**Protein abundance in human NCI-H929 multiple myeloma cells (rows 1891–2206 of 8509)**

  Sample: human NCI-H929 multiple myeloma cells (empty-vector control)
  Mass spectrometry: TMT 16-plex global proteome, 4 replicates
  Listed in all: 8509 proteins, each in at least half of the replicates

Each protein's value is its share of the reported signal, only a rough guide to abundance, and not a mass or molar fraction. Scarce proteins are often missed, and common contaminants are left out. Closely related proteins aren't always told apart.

| rank | gene | abundance (%) |
| --- | --- | --- |
| 1891 | OTUB1 | 0.015 |
| 1892 | ILVBL | 0.015 |
| 1893 | GUF1 | 0.015 |
| 1894 | AKT1 | 0.015 |
| 1895 | ALG5 | 0.015 |
| 1896 | ARID4A | 0.015 |
| 1897 | LDLRAP1 | 0.015 |
| 1898 | FTO | 0.015 |
| 1899 | GRHPR | 0.015 |
| 1900 | NUP35 | 0.015 |
| 1901 | KIF22 | 0.015 |
| 1902 | YTHDF2 | 0.015 |
| 1903 | TACC1 | 0.015 |
| 1904 | AASS | 0.015 |
| 1905 | STK26 | 0.015 |
| 1906 | MAN1A1 | 0.015 |
| 1907 | UBXN4 | 0.015 |
| 1908 | VRK1 | 0.015 |
| 1909 | CHAF1A | 0.015 |
| 1910 | GPATCH8 | 0.015 |
| 1911 | KMT2E | 0.015 |
| 1912 | VASP | 0.015 |
| 1913 | MRPL41 | 0.015 |
| 1914 | STAT5B/STAT5A | 0.015 |
| 1915 | TRADD | 0.015 |
| 1916 | GIPC1 | 0.015 |
| 1917 | USP28 | 0.015 |
| 1918 | TCF20 | 0.015 |
| 1919 | CDK2 | 0.015 |
| 1920 | GNPAT | 0.015 |
| 1921 | MGAT1 | 0.015 |
| 1922 | ANKFY1 | 0.015 |
| 1923 | ARF1 | 0.015 |
| 1924 | DNAJA3 | 0.015 |
| 1925 | CYB5A | 0.015 |
| 1926 | DDOST | 0.015 |
| 1927 | FAM98A | 0.015 |
| 1928 | PHF14 | 0.015 |
| 1929 | CHD1 | 0.015 |
| 1930 | NELFA | 0.015 |
| 1931 | GPR108 | 0.015 |
| 1932 | MED24 | 0.015 |
| 1933 | MACO1 | 0.015 |
| 1934 | ZFP91 | 0.015 |
| 1935 | ASPSCR1 | 0.015 |
| 1936 | TJP1 | 0.015 |
| 1937 | SMPD4 | 0.015 |
| 1938 | SCYL2 | 0.015 |
| 1939 | PKP2 | 0.015 |
| 1940 | MLEC | 0.015 |
| 1941 | BCKDHA | 0.015 |
| 1942 | NIT2 | 0.015 |
| 1943 | PRKCB | 0.015 |
| 1944 | TRAPPC8 | 0.015 |
| 1945 | ESD | 0.015 |
| 1946 | PSMA1 | 0.015 |
| 1947 | CDK9 | 0.015 |
| 1948 | H6PD | 0.015 |
| 1949 | OBSCN | 0.015 |
| 1950 | CDK5RAP2 | 0.015 |
| 1951 | OTUD7B | 0.015 |
| 1952 | KCNAB2 | 0.015 |
| 1953 | MEPCE | 0.015 |
| 1954 | RAB11B | 0.015 |
| 1955 | ORC3 | 0.015 |
| 1956 | RPL13A | 0.015 |
| 1957 | PLPBP | 0.015 |
| 1958 | CNOT2 | 0.015 |
| 1959 | TXLNG | 0.015 |
| 1960 | FASTKD5 | 0.015 |
| 1961 | ZNFX1 | 0.015 |
| 1962 | SPECC1L | 0.015 |
| 1963 | PSMD7 | 0.015 |
| 1964 | HGS | 0.015 |
| 1965 | FHL1 | 0.015 |
| 1966 | TMC6 | 0.015 |
| 1967 | BRD2 | 0.015 |
| 1968 | SMU1 | 0.015 |
| 1969 | LMO7 | 0.015 |
| 1970 | BYSL | 0.015 |
| 1971 | SCPEP1 | 0.015 |
| 1972 | CHTOP | 0.015 |
| 1973 | USP10 | 0.015 |
| 1974 | RACGAP1 | 0.015 |
| 1975 | CCDC88C | 0.015 |
| 1976 | GTPBP10 | 0.014 |
| 1977 | ARHGEF7 | 0.014 |
| 1978 | SCML2 | 0.014 |
| 1979 | MRPL46 | 0.014 |
| 1980 | INTS6 | 0.014 |
| 1981 | RPL15 | 0.014 |
| 1982 | UBXN6 | 0.014 |
| 1983 | PLOD3 | 0.014 |
| 1984 | NLN | 0.014 |
| 1985 | MAPK13 | 0.014 |
| 1986 | NFATC2 | 0.014 |
| 1987 | ACAD8 | 0.014 |
| 1988 | RMDN2 | 0.014 |
| 1989 | NSRP1 | 0.014 |
| 1990 | KNOP1 | 0.014 |
| 1991 | SMC5 | 0.014 |
| 1992 | MORF4L2 | 0.014 |
| 1993 | COX4I1 | 0.014 |
| 1994 | ZC3H7A | 0.014 |
| 1995 | PGD | 0.014 |
| 1996 | SLC25A1 | 0.014 |
| 1997 | CNOT7 | 0.014 |
| 1998 | RBM34 | 0.014 |
| 1999 | POLR3E | 0.014 |
| 2000 | BUB3 | 0.014 |
| 2001 | DDX59 | 0.014 |
| 2002 | RAB11FIP1 | 0.014 |
| 2003 | NUDT5 | 0.014 |
| 2004 | MCTS1/MCTS2 | 0.014 |
| 2005 | C17orf75 | 0.014 |
| 2006 | ARHGAP35 | 0.014 |
| 2007 | RPL35A | 0.014 |
| 2008 | SCAF8 | 0.014 |
| 2009 | ZNF148 | 0.014 |
| 2010 | DDX31 | 0.014 |
| 2011 | EIF1AX/EIF1AY | 0.014 |
| 2012 | FRG1 | 0.014 |
| 2013 | TAF6 | 0.014 |
| 2014 | NOC2L | 0.014 |
| 2015 | NAA50 | 0.014 |
| 2016 | PPP6C | 0.014 |
| 2017 | UBN1 | 0.014 |
| 2018 | ANXA1 | 0.014 |
| 2019 | HNRNPDL | 0.014 |
| 2020 | SACM1L | 0.014 |
| 2021 | ANAPC1 | 0.014 |
| 2022 | UNC13B | 0.014 |
| 2023 | RNF40 | 0.014 |
| 2024 | DLGAP5 | 0.014 |
| 2025 | ZNF516 | 0.014 |
| 2026 | GTF2F2 | 0.014 |
| 2027 | GPT2 | 0.014 |
| 2028 | DHX16 | 0.014 |
| 2029 | NAA10 | 0.014 |
| 2030 | CDCA2 | 0.014 |
| 2031 | MCCC1 | 0.014 |
| 2032 | ANLN | 0.014 |
| 2033 | RAB35 | 0.014 |
| 2034 | TOE1 | 0.014 |
| 2035 | CASP8 | 0.014 |
| 2036 | TMX4 | 0.014 |
| 2037 | GOSR1 | 0.014 |
| 2038 | COLGALT1 | 0.014 |
| 2039 | CRKL | 0.014 |
| 2040 | IPO9 | 0.014 |
| 2041 | CDC73 | 0.014 |
| 2042 | NMD3 | 0.014 |
| 2043 | EIF3I | 0.014 |
| 2044 | SMARCD2 | 0.014 |
| 2045 | RPL21 | 0.014 |
| 2046 | HSPA14 | 0.014 |
| 2047 | HMCES | 0.014 |
| 2048 | CWF19L2 | 0.014 |
| 2049 | UBR1 | 0.014 |
| 2050 | PTPN11 | 0.014 |
| 2051 | GMPPA | 0.014 |
| 2052 | SPATA20 | 0.014 |
| 2053 | TASOR2 | 0.014 |
| 2054 | DENR | 0.014 |
| 2055 | RPL13 | 0.014 |
| 2056 | MVB12A | 0.014 |
| 2057 | EXOC7 | 0.014 |
| 2058 | MESD | 0.014 |
| 2059 | ARAF | 0.014 |
| 2060 | NUDT19 | 0.014 |
| 2061 | ITCH | 0.014 |
| 2062 | UTP18 | 0.014 |
| 2063 | WIZ | 0.014 |
| 2064 | MTHFD2 | 0.014 |
| 2065 | CGAS | 0.014 |
| 2066 | UBE2L3/UBE2L5 | 0.014 |
| 2067 | HIP1 | 0.014 |
| 2068 | AKR1B1 | 0.014 |
| 2069 | TBC1D9B | 0.014 |
| 2070 | NFXL1 | 0.014 |
| 2071 | RIOK2 | 0.014 |
| 2072 | EVI5L | 0.014 |
| 2073 | RASA1 | 0.014 |
| 2074 | UTP15 | 0.014 |
| 2075 | DPYD | 0.014 |
| 2076 | CWF19L1 | 0.014 |
| 2077 | MRPS35 | 0.014 |
| 2078 | POGK | 0.014 |
| 2079 | MRPL45 | 0.014 |
| 2080 | FAF1 | 0.014 |
| 2081 | KIF20B | 0.014 |
| 2082 | CNN2 | 0.014 |
| 2083 | SMARCAD1 | 0.014 |
| 2084 | VPS51 | 0.014 |
| 2085 | NUCB1 | 0.014 |
| 2086 | CIAO1 | 0.014 |
| 2087 | MCMBP | 0.014 |
| 2088 | ARHGAP17 | 0.014 |
| 2089 | TXNDC11 | 0.014 |
| 2090 | ERCC2 | 0.014 |
| 2091 | PRKACA | 0.014 |
| 2092 | AGL | 0.014 |
| 2093 | SF3A2 | 0.014 |
| 2094 | EPS8L2 | 0.014 |
| 2095 | ETFDH | 0.014 |
| 2096 | JPT1 | 0.014 |
| 2097 | TUBB8 | 0.014 |
| 2098 | BAG6 | 0.014 |
| 2099 | PAK1IP1 | 0.014 |
| 2100 | RABGAP1 | 0.014 |
| 2101 | LAMTOR5 | 0.014 |
| 2102 | MCM3AP | 0.014 |
| 2103 | ACTL6A | 0.014 |
| 2104 | ACSS1 | 0.014 |
| 2105 | SUCLA2 | 0.014 |
| 2106 | CASP10 | 0.014 |
| 2107 | HACL1 | 0.014 |
| 2108 | PPP1R7 | 0.014 |
| 2109 | RBBP5 | 0.014 |
| 2110 | DIP2B | 0.014 |
| 2111 | FECH | 0.014 |
| 2112 | QRSL1 | 0.014 |
| 2113 | VPS33A | 0.014 |
| 2114 | PANK4 | 0.014 |
| 2115 | CDKAL1 | 0.014 |
| 2116 | CTBP1 | 0.014 |
| 2117 | CDC42BPA | 0.014 |
| 2118 | MROH1 | 0.014 |
| 2119 | YARS2 | 0.014 |
| 2120 | KMT2C | 0.014 |
| 2121 | NDUFV2 | 0.014 |
| 2122 | SPAST | 0.014 |
| 2123 | ACTC1/ACTG2/ACTA1/… | 0.014 |
| 2124 | SLC16A1 | 0.014 |
| 2125 | KLC2 | 0.014 |
| 2126 | ACTR10 | 0.014 |
| 2127 | PURA | 0.014 |
| 2128 | TLE3 | 0.014 |
| 2129 | XPC | 0.014 |
| 2130 | NUP88 | 0.014 |
| 2131 | PLRG1 | 0.014 |
| 2132 | HSD17B12 | 0.014 |
| 2133 | NOTCH2 | 0.014 |
| 2134 | BLVRA | 0.014 |
| 2135 | ADK | 0.014 |
| 2136 | GPATCH1 | 0.014 |
| 2137 | COASY | 0.013 |
| 2138 | RPL31 | 0.013 |
| 2139 | ATP6AP1 | 0.013 |
| 2140 | RPL32 | 0.013 |
| 2141 | BZW2 | 0.013 |
| 2142 | EMD | 0.013 |
| 2143 | RPS16 | 0.013 |
| 2144 | FTL | 0.013 |
| 2145 | GTF3C5 | 0.013 |
| 2146 | BAG3 | 0.013 |
| 2147 | TMED9 | 0.013 |
| 2148 | TSNAX | 0.013 |
| 2149 | ATXN10 | 0.013 |
| 2150 | ERGIC3 | 0.013 |
| 2151 | PPP1R21 | 0.013 |
| 2152 | CHMP4A | 0.013 |
| 2153 | FLOT1 | 0.013 |
| 2154 | PDCD6 | 0.013 |
| 2155 | TRMT2A | 0.013 |
| 2156 | ZNF592 | 0.013 |
| 2157 | A0A1W2PNV4 | 0.013 |
| 2158 | ANKLE2 | 0.013 |
| 2159 | IRF2BP1 | 0.013 |
| 2160 | SENP3 | 0.013 |
| 2161 | EIF6 | 0.013 |
| 2162 | ARHGEF18 | 0.013 |
| 2163 | UBE2I | 0.013 |
| 2164 | BACH1 | 0.013 |
| 2165 | SPCS3 | 0.013 |
| 2166 | PPIP5K2 | 0.013 |
| 2167 | CCDC93 | 0.013 |
| 2168 | ACADS | 0.013 |
| 2169 | SH3GL1 | 0.013 |
| 2170 | TOMM34 | 0.013 |
| 2171 | OXA1L | 0.013 |
| 2172 | ARID4B | 0.013 |
| 2173 | MSI2 | 0.013 |
| 2174 | MRPL4 | 0.013 |
| 2175 | MTMR1 | 0.013 |
| 2176 | RFC1 | 0.013 |
| 2177 | HELZ | 0.013 |
| 2178 | EDRF1 | 0.013 |
| 2179 | SRPK1 | 0.013 |
| 2180 | MYEF2 | 0.013 |
| 2181 | WDR36 | 0.013 |
| 2182 | BLTP3A | 0.013 |
| 2183 | TUT1 | 0.013 |
| 2184 | KRIT1 | 0.013 |
| 2185 | EIF2B1 | 0.013 |
| 2186 | NMT1 | 0.013 |
| 2187 | PWP1 | 0.013 |
| 2188 | VAPB | 0.013 |
| 2189 | PMVK | 0.013 |
| 2190 | TRPV2 | 0.013 |
| 2191 | PTCD3 | 0.013 |
| 2192 | ACTN1 | 0.013 |
| 2193 | STAM2 | 0.013 |
| 2194 | ABL2 | 0.013 |
| 2195 | VPS35L | 0.013 |
| 2196 | PDCD10 | 0.013 |
| 2197 | TUBA4A | 0.013 |
| 2198 | NDUFA9 | 0.013 |
| 2199 | OSTF1 | 0.013 |
| 2200 | INTS13 | 0.013 |
| 2201 | SLC25A19 | 0.013 |
| 2202 | BSG | 0.013 |
| 2203 | TRIP4 | 0.013 |
| 2204 | CENPC | 0.013 |
| 2205 | PEPD | 0.013 |
| 2206 | MRPL50 | 0.013 |